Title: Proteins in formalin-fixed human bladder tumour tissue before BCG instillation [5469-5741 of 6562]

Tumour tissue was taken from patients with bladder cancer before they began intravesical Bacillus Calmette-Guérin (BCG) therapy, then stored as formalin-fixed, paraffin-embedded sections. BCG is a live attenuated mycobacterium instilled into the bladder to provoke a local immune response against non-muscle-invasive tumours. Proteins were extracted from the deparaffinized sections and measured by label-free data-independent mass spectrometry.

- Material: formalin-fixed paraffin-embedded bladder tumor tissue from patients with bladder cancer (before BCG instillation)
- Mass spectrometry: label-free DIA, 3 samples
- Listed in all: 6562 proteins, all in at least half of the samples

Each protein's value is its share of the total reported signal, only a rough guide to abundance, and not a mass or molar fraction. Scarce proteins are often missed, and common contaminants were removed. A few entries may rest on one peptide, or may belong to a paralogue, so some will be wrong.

5469. EXD2, Exonuclease 3'-5' domain-containing protein 2 — 7.6 ppm
5470. SLC9A6, Sodium/hydrogen exchanger 6 — 7.6 ppm
5471. TPST1, Protein-tyrosine sulfotransferase 1 — 7.6 ppm
5472. CENPB, Major centromere autoantigen B — 7.6 ppm
5473. C19orf53, Leydig cell tumor 10 kDa protein homolog — 7.6 ppm
5474. UBP1, Upstream-binding protein 1 — 7.6 ppm
5475. TRRAP, Transformation/transcription domain-associated protein — 7.6 ppm
5476. SPAST, Spastin — 7.6 ppm
5477. LRATD1, Protein LRATD1 — 7.6 ppm
5478. BCR, Breakpoint cluster region protein — 7.6 ppm
5479. IFT52, Intraflagellar transport protein 52 homolog — 7.6 ppm
5480. HERC6, Probable E3 ubiquitin-protein ligase HERC6 — 7.6 ppm
5481. TSSC4, U5 small nuclear ribonucleoprotein TSSC4 — 7.6 ppm
5482. RFX5, DNA-binding protein RFX5 — 7.6 ppm
5483. COX11, Cytochrome c oxidase assembly protein COX11, mitochondrial — 7.6 ppm
5484. NDC1, Nucleoporin NDC1 — 7.5 ppm, found in 2 of 3
5485. FLYWCH2, FLYWCH family member 2 — 7.5 ppm
5486. HIRA, Protein HIRA — 7.5 ppm
5487. CEBPZ, CCAAT/enhancer-binding protein zeta — 7.5 ppm
5488. ARFIP2, Arfaptin-2 — 7.5 ppm
5489. FREM2, FRAS1-related extracellular matrix protein 2 — 7.5 ppm
5490. RHOB, Rho-related GTP-binding protein RhoB — 7.5 ppm
5491. FCN3, Ficolin-3 — 7.5 ppm
5492. MCEE, Methylmalonyl-CoA epimerase, mitochondrial — 7.5 ppm
5493. NRP1, Neuropilin-1 — 7.5 ppm
5494. RBM24/RBM38, RNA-binding protein 24 — 7.5 ppm
5495. PSMG3, Proteasome assembly chaperone 3 — 7.5 ppm
5496. RNF149, E3 ubiquitin-protein ligase RNF149 — 7.5 ppm
5497. UBASH3B, Ubiquitin-associated and SH3 domain-containing protein B — 7.5 ppm
5498. C1orf226, Uncharacterized protein C1orf226 — 7.5 ppm, found in 2 of 3
5499. MYO5A, Unconventional myosin-Va — 7.5 ppm, found in 2 of 3
5500. HSPA4L, Heat shock 70 kDa protein 4L — 7.5 ppm
5501. MECOM, Histone-lysine N-methyltransferase MECOM — 7.5 ppm
5502. FAR2, Fatty acyl-CoA reductase 2 — 7.5 ppm
5503. COQ8B, Atypical kinase COQ8B, mitochondrial — 7.5 ppm
5504. GEMIN4, Gem-associated protein 4 — 7.5 ppm
5505. REPS2, RalBP1-associated Eps domain-containing protein 2 — 7.5 ppm
5506. EIF2D, Eukaryotic translation initiation factor 2D — 7.5 ppm
5507. HIP1, Huntingtin-interacting protein 1 — 7.5 ppm
5508. TRAPPC10, Trafficking protein particle complex subunit 10 — 7.5 ppm
5509. SNX21, Sorting nexin-21 — 7.5 ppm
5510. SOAT1, Sterol O-acyltransferase 1 — 7.5 ppm
5511. RABGAP1L, Rab GTPase-activating protein 1-like — 7.5 ppm
5512. POLR2J/POLR2J2/POLR2J3, DNA-directed RNA polymerase II subunit RPB11-a — 7.5 ppm
5513. PTPN7, Tyrosine-protein phosphatase non-receptor type 7 — 7.5 ppm
5514. ATG16L1, Autophagy-related protein 16-1 — 7.4 ppm
5515. ANTXR2, Anthrax toxin receptor 2 — 7.4 ppm
5516. CDK12, Cyclin-dependent kinase 12 — 7.4 ppm
5517. INAVA, Innate immunity activator protein — 7.4 ppm
5518. ATAD3B, ATPase family AAA domain-containing protein 3B — 7.4 ppm
5519. LRCH1, Leucine-rich repeat and calponin homology domain-containing protein 1 — 7.4 ppm
5520. POLRMT, DNA-directed RNA polymerase, mitochondrial — 7.4 ppm
5521. NME6, Nucleoside diphosphate kinase 6 — 7.4 ppm, found in 2 of 3
5522. DDX41, Probable ATP-dependent RNA helicase DDX41 — 7.4 ppm, found in 2 of 3
5523. POLD3, DNA polymerase delta subunit 3 — 7.4 ppm
5524. RXRB, Retinoic acid receptor RXR-beta — 7.4 ppm
5525. YIF1A, Protein YIF1A — 7.4 ppm
5526. DOLK, Dolichol kinase — 7.4 ppm
5527. HLA-DQA1, HLA class II histocompatibility antigen, DQ alpha 1 chain — 7.4 ppm
5528. GSDMA, Gasdermin-A — 7.4 ppm
5529. MTFR1, Mitochondrial fission regulator 1 — 7.4 ppm
5530. ABI3BP, Target of Nesh-SH3 — 7.4 ppm
5531. MRTFB, Myocardin-related transcription factor B — 7.4 ppm
5532. RNF31, E3 ubiquitin-protein ligase RNF31 — 7.4 ppm
5533. BCAS3, BCAS3 microtubule associated cell migration factor — 7.4 ppm
5534. FBXL6, F-box/LRR-repeat protein 6 — 7.4 ppm
5535. ZNF320, Zinc finger protein 320 — 7.3 ppm
5536. SMYD3, Histone-lysine N-methyltransferase SMYD3 — 7.3 ppm
5537. OTUD7B, OTU domain-containing protein 7B — 7.3 ppm
5538. PCP4, Calmodulin regulator protein PCP4 — 7.3 ppm
5539. GINS4, DNA replication complex GINS protein SLD5 — 7.3 ppm
5540. CRNN, Cornulin — 7.3 ppm
5541. FAM8A1, Protein FAM8A1 — 7.3 ppm
5542. MPV17, Mitochondrial inner membrane protein Mpv17 — 7.3 ppm
5543. LAMA2, Laminin subunit alpha-2 — 7.3 ppm
5544. SDF2L1, Stromal cell-derived factor 2-like protein 1 — 7.3 ppm
5545. RBM34, RNA-binding protein 34 — 7.3 ppm
5546. RIF1, Telomere-associated protein RIF1 — 7.3 ppm
5547. UTP25, U3 small nucleolar RNA-associated protein 25 homolog — 7.3 ppm
5548. SIGIRR, Single Ig IL-1-related receptor — 7.3 ppm
5549. CDK2AP1/CDK2AP2, Cyclin-dependent kinase 2-associated protein 1 — 7.3 ppm
5550. CYSRT1, Cysteine-rich tail protein 1 — 7.3 ppm, found in 2 of 3
5551. ZNF24, Zinc finger protein 24 — 7.3 ppm
5552. PPFIA1, Liprin-alpha-1 — 7.3 ppm
5553. RBMX2, RNA-binding motif protein, X-linked 2 — 7.3 ppm
5554. MAP2K6, Dual specificity mitogen-activated protein kinase kinase 6 — 7.3 ppm
5555. STRIP1, Striatin-interacting protein 1 — 7.3 ppm
5556. GINS2, DNA replication complex GINS protein PSF2 — 7.3 ppm
5557. ORC5, Origin recognition complex subunit 5 — 7.3 ppm
5558. GATC, Glutamyl-tRNA(Gln) amidotransferase subunit C, mitochondrial — 7.2 ppm
5559. TXNDC9, Thioredoxin domain-containing protein 9 — 7.2 ppm
5560. CCDC97, Coiled-coil domain-containing protein 97 — 7.2 ppm
5561. DLG3, Disks large homolog 3 — 7.2 ppm
5562. GRAP2, GRB2-related adapter protein 2 — 7.2 ppm
5563. ARVCF, Splicing regulator ARVCF — 7.2 ppm
5564. INTS6L, Integrator complex subunit 6-like — 7.2 ppm
5565. CDC42EP1, Cdc42 effector protein 1 — 7.2 ppm
5566. TRIM24, Transcription intermediary factor 1-alpha — 7.2 ppm
5567. TRIM4, E3 ubiquitin-protein ligase TRIM4 — 7.2 ppm
5568. HECA, Headcase protein homolog — 7.2 ppm
5569. SCO2, Protein SCO2 homolog, mitochondrial — 7.2 ppm
5570. HACD4, Very-long-chain (3R)-3-hydroxyacyl-CoA dehydratase 4 — 7.2 ppm
5571. WDR45, WD repeat domain phosphoinositide-interacting protein 4 — 7.2 ppm, found in 2 of 3
5572. MEX3A/MEX3C/MEX3B/…, RNA-binding protein MEX3A — 7.2 ppm
5573. DHX8, ATP-dependent RNA helicase DHX8 — 7.2 ppm
5574. DDA1, DET1- and DDB1-associated protein 1 — 7.2 ppm
5575. KCTD9, BTB/POZ domain-containing protein KCTD9 — 7.2 ppm
5576. NDUFAF8, NADH dehydrogenase [ubiquinone] 1 alpha subcomplex assembly factor 8 — 7.2 ppm
5577. JUND, Transcription factor JunD — 7.2 ppm
5578. ZNF593, Zinc finger protein 593 — 7.2 ppm
5579. SMARCAD1, SWI/SNF-related matrix-associated actin-dependent regulator of chromatin subfamily A containing DEAD/H box 1 — 7.2 ppm
5580. YLPM1, YLP motif-containing protein 1 — 7.2 ppm
5581. NEDD1, Protein NEDD1 — 7.2 ppm
5582. KLC3, Kinesin light chain 3 — 7.1 ppm
5583. SH3YL1, SH3 domain-containing YSC84-like protein 1 — 7.1 ppm
5584. CLSTN1, Calsyntenin-1 — 7.1 ppm
5585. MREG, Melanoregulin — 7.1 ppm
5586. TCEAL3, Transcription elongation factor A protein-like 3 — 7.1 ppm
5587. PCIF1, mRNA (2'-O-methyladenosine-N(6)-)-methyltransferase — 7.1 ppm
5588. PDCD11, Protein RRP5 homolog — 7.1 ppm
5589. FCHO2, F-BAR domain only protein 2 — 7.1 ppm
5590. MXRA7, Matrix-remodeling-associated protein 7 — 7.1 ppm
5591. MSRA, Mitochondrial peptide methionine sulfoxide reductase — 7.1 ppm
5592. TOMM40L, Mitochondrial import receptor subunit TOM40B — 7.1 ppm
5593. ZGPAT, Zinc finger CCCH-type with G patch domain-containing protein — 7.1 ppm
5594. ANAPC1, Anaphase-promoting complex subunit 1 — 7.1 ppm
5595. ZNF598, E3 ubiquitin-protein ligase ZNF598 — 7.1 ppm
5596. KLF3, Krueppel-like factor 3 — 7.1 ppm
5597. ATG9A, Autophagy-related protein 9A — 7.1 ppm
5598. KIF23, Kinesin-like protein KIF23 — 7.1 ppm
5599. IGLV3-19, Immunoglobulin lambda variable 3-19 — 7.1 ppm
5600. PPP4R3A, Serine/threonine-protein phosphatase 4 regulatory subunit 3A — 7.1 ppm
5601. TSPYL5, Testis-specific Y-encoded-like protein 5 — 7.1 ppm
5602. PTGR2, Prostaglandin reductase 2 — 7.1 ppm
5603. PLPP2, Phospholipid phosphatase 2 — 7.1 ppm
5604. HMG20A, High mobility group protein 20A — 7.1 ppm
5605. YIPF5, Protein YIPF5 — 7 ppm
5606. FKBP15, FK506-binding protein 15 — 7 ppm
5607. VNN2, Pantetheine hydrolase VNN2 — 7 ppm
5608. ENST00000664441_ORF_1_1 — 7 ppm
5609. INPP5D, Phosphatidylinositol 3,4,5-trisphosphate 5-phosphatase 1 — 7 ppm
5610. MED10, Mediator of RNA polymerase II transcription subunit 10 — 7 ppm
5611. RHPN2, Rhophilin-2 — 7 ppm
5612. TWSG1, Twisted gastrulation protein homolog 1 — 7 ppm
5613. SELENON, Selenoprotein N — 7 ppm
5614. TIMM29, Mitochondrial import inner membrane translocase subunit Tim29 — 7 ppm
5615. RSF1, Remodeling and spacing factor 1 — 7 ppm
5616. ZC3H4, Zinc finger CCCH domain-containing protein 4 — 7 ppm
5617. NXT1, NTF2-related export protein 1 — 7 ppm
5618. PNMT, Phenylethanolamine N-methyltransferase — 7 ppm
5619. GOLGA5, Golgin subfamily A member 5 — 7 ppm
5620. NEXN, Nexilin — 7 ppm
5621. MRM3, rRNA methyltransferase 3, mitochondrial — 6.9 ppm
5622. ERI1, 3'-5' exoribonuclease 1 — 6.9 ppm
5623. CCDC93, Coiled-coil domain-containing protein 93 — 6.9 ppm
5624. BUD23, 18S rRNA (guanine-N(7))-methyltransferase — 6.9 ppm
5625. H2BC17, Histone H2B type 1-O — 6.9 ppm
5626. MTA1, Metastasis-associated protein MTA1 — 6.9 ppm
5627. BAG1, BAG family molecular chaperone regulator 1 — 6.9 ppm
5628. TANC1, Protein TANC1 — 6.9 ppm
5629. PAFAH2, Platelet-activating factor acetylhydrolase 2, cytoplasmic — 6.9 ppm
5630. CDA, Cytidine deaminase — 6.9 ppm
5631. PTK2B, Protein-tyrosine kinase 2-beta — 6.9 ppm
5632. RANBP10, Ran-binding protein 10 — 6.9 ppm
5633. SIGLEC5, Sialic acid-binding Ig-like lectin 5 — 6.9 ppm, found in 2 of 3
5634. CNOT11, CCR4-NOT transcription complex subunit 11 — 6.9 ppm
5635. TOR1AIP2, Torsin-1A-interacting protein 2 — 6.9 ppm
5636. TPPP3, Tubulin polymerization-promoting protein family member 3 — 6.9 ppm
5637. C7, Complement component C7 — 6.9 ppm
5638. PARN, Poly(A)-specific ribonuclease PARN — 6.9 ppm
5639. UQCC5, Ubiquinol-cytochrome c reductase complex assembly factor 5 — 6.9 ppm
5640. KIAA0319L, Dyslexia-associated protein KIAA0319-like protein — 6.9 ppm, found in 2 of 3
5641. MACO1, Macoilin — 6.9 ppm
5642. JOSD2, Josephin-2 — 6.8 ppm
5643. MOB3A, MOB kinase activator 3A — 6.8 ppm
5644. GCFC2, Intron Large complex component GCFC2 — 6.8 ppm
5645. PRORP, Mitochondrial ribonuclease P catalytic subunit — 6.8 ppm
5646. PPP1R12B, Protein phosphatase 1 regulatory subunit 12B — 6.8 ppm
5647. ENST00000438378_ORF_2_1 — 6.8 ppm, found in 2 of 3
5648. OSBPL11, Oxysterol-binding protein-related protein 11 — 6.8 ppm
5649. IMP4, U3 small nucleolar ribonucleoprotein protein IMP4 — 6.8 ppm
5650. ACSS3, Acyl-CoA synthetase short-chain family member 3, mitochondrial — 6.8 ppm
5651. NUBPL, Iron-sulfur cluster transfer protein NUBPL — 6.8 ppm
5652. OS9, Protein OS-9 — 6.8 ppm
5653. FAM234A, Protein FAM234A — 6.8 ppm
5654. MIF4GD, MIF4G domain-containing protein — 6.8 ppm
5655. CPNE2, Copine-2 — 6.8 ppm
5656. ENST00000591325_ORF_3_1 — 6.8 ppm
5657. GIMAP5, GTPase IMAP family member 5 — 6.8 ppm
5658. TRIM13, E3 ubiquitin-protein ligase TRIM13 — 6.8 ppm
5659. SYNJ1, Synaptojanin-1 — 6.8 ppm
5660. FHIP2A, FHF complex subunit HOOK interacting protein 2A — 6.8 ppm
5661. CYP2S1, Cytochrome P450 2S1 — 6.8 ppm
5662. ATXN2, Ataxin-2 — 6.8 ppm
5663. FNTB, Protein farnesyltransferase subunit beta — 6.8 ppm
5664. TCL1A, T-cell leukemia/lymphoma protein 1A — 6.8 ppm
5665. WDR17, WD repeat-containing protein 17 — 6.8 ppm
5666. OXR1, Oxidation resistance protein 1 — 6.8 ppm
5667. APOF, Apolipoprotein F — 6.7 ppm
5668. MT-CO3, Cytochrome c oxidase subunit 3 — 6.7 ppm
5669. PPM1H, Protein phosphatase 1H — 6.7 ppm
5670. USP16, Ubiquitin carboxyl-terminal hydrolase 16 — 6.7 ppm
5671. HLA-DPB1, HLA class II histocompatibility antigen, DP beta 1 chain — 6.7 ppm
5672. FASTKD2, FAST kinase domain-containing protein 2, mitochondrial — 6.7 ppm
5673. CYP20A1, Cytochrome P450 20A1 — 6.7 ppm
5674. MTMR3, Phosphatidylinositol-3,5-bisphosphate 3-phosphatase MTMR3 — 6.7 ppm
5675. KAT7, Histone acetyltransferase KAT7 — 6.7 ppm
5676. RAB2B, Ras-related protein Rab-2B — 6.7 ppm
5677. COG2, Conserved oligomeric Golgi complex subunit 2 — 6.7 ppm
5678. CLEC3B, Tetranectin — 6.7 ppm
5679. MRPL35, Large ribosomal subunit protein bL35m — 6.7 ppm
5680. CMTM4, CKLF-like MARVEL transmembrane domain-containing protein 4 — 6.7 ppm
5681. TLK2, Serine/threonine-protein kinase tousled-like 2 — 6.7 ppm
5682. TDRD10, Tudor domain-containing protein 10 — 6.7 ppm
5683. CLCA2, Calcium-activated chloride channel regulator 2 — 6.7 ppm
5684. RUFY2, RUN and FYVE domain-containing protein 2 — 6.7 ppm
5685. ZAP70, Tyrosine-protein kinase ZAP-70 — 6.6 ppm
5686. TBX2, T-box transcription factor TBX2 — 6.6 ppm
5687. MLST8, Target of rapamycin complex subunit LST8 — 6.6 ppm
5688. OARD1, ADP-ribose glycohydrolase OARD1 — 6.6 ppm
5689. AP5S1, AP-5 complex subunit sigma-1 — 6.6 ppm
5690. C2orf49, Ashwin — 6.6 ppm
5691. GLT8D1, Glycosyltransferase 8 domain-containing protein 1 — 6.6 ppm
5692. PPDPF, Pancreatic progenitor cell differentiation and proliferation factor — 6.6 ppm, found in 2 of 3
5693. TCAF1, TRPM8 channel-associated factor 1 — 6.6 ppm
5694. FAM83B, Protein FAM83B — 6.6 ppm
5695. STAT5B, Signal transducer and activator of transcription 5B — 6.6 ppm
5696. C4orf33, UPF0462 protein C4orf33 — 6.6 ppm
5697. SUPT20H, Transcription factor SPT20 homolog — 6.6 ppm
5698. PKP4, Plakophilin-4 — 6.6 ppm
5699. ENGASE, Cytosolic endo-beta-N-acetylglucosaminidase — 6.6 ppm
5700. PMF1, Polyamine-modulated factor 1 — 6.6 ppm
5701. DYNLT3, Dynein light chain Tctex-type 3 — 6.6 ppm
5702. SULT2B1, Sulfotransferase 2B1 — 6.5 ppm
5703. SYVN1, E3 ubiquitin-protein ligase synoviolin — 6.5 ppm
5704. UBR3, E3 ubiquitin-protein ligase UBR3 — 6.5 ppm
5705. CCDC12, Coiled-coil domain-containing protein 12 — 6.5 ppm
5706. TNS3, Tensin-3 — 6.5 ppm
5707. IGSF8, Immunoglobulin superfamily member 8 — 6.5 ppm
5708. ZFYVE19, Abscission/NoCut checkpoint regulator — 6.5 ppm
5709. PHPT1, 14 kDa phosphohistidine phosphatase — 6.5 ppm
5710. HFE, Hereditary hemochromatosis protein — 6.5 ppm
5711. NUSAP1, Nucleolar and spindle-associated protein 1 — 6.5 ppm
5712. PCM1, Pericentriolar material 1 protein — 6.5 ppm
5713. MPHOSPH6, M-phase phosphoprotein 6 — 6.5 ppm
5714. SNX30, Sorting nexin-30 — 6.5 ppm
5715. IQSEC1, IQ motif and SEC7 domain-containing protein 1 — 6.5 ppm
5716. TRIM27, Zinc finger protein RFP — 6.5 ppm
5717. FLCN, Folliculin — 6.5 ppm
5718. PRKCA, Protein kinase C alpha type — 6.5 ppm
5719. TNFAIP3, Tumor necrosis factor alpha-induced protein 3 — 6.5 ppm
5720. ZNF22, Zinc finger protein 22 — 6.4 ppm
5721. PIK3C2B, Phosphatidylinositol 4-phosphate 3-kinase C2 domain-containing subunit beta — 6.4 ppm
5722. PLCD3, 1-phosphatidylinositol 4,5-bisphosphate phosphodiesterase delta-3 — 6.4 ppm
5723. PI4KB, Phosphatidylinositol 4-kinase beta — 6.4 ppm
5724. MRPL42, Large ribosomal subunit protein mL42 — 6.4 ppm
5725. FBXO28, F-box only protein 28 — 6.4 ppm
5726. ATP6V0A2, V-type proton ATPase 116 kDa subunit a 2 — 6.4 ppm
5727. NSUN4, 5-cytosine rRNA methyltransferase NSUN4 — 6.4 ppm
5728. ETV6, Transcription factor ETV6 — 6.4 ppm
5729. POLR1B, DNA-directed RNA polymerase I subunit RPA2 — 6.4 ppm
5730. SDR39U1, Epimerase family protein SDR39U1 — 6.4 ppm
5731. SNX29P2/SNX29, Putative protein SNX29P2 — 6.4 ppm, found in 2 of 3
5732. MMP1, Interstitial collagenase — 6.4 ppm
5733. GTPBP3, 5-taurinomethyluridine-[tRNA] synthase subunit GTPB3, mitochondrial — 6.4 ppm
5734. AIG1, Androgen-induced gene 1 protein — 6.4 ppm
5735. SEMA5A, Semaphorin-5A — 6.4 ppm
5736. ACP3, Prostatic acid phosphatase — 6.4 ppm
5737. ENPP4, Bis(5'-adenosyl)-triphosphatase ENPP4 — 6.3 ppm
5738. TAB1, TGF-beta-activated kinase 1 and MAP3K7-binding protein 1 — 6.3 ppm
5739. TBC1D2B, TBC1 domain family member 2B — 6.3 ppm
5740. GCSH, Glycine cleavage system H protein, mitochondrial — 6.3 ppm
5741. GTF2E2, Transcription initiation factor IIE subunit beta — 6.3 ppm